== N-Carbamoylsarcosine ==

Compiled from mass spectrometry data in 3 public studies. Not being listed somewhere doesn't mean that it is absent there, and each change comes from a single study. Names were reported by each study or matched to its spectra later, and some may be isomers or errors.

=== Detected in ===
  feces (Homo sapiens): 1 study
  urine (Homo sapiens): 1 study
  blood serum (Mus musculus): 1 study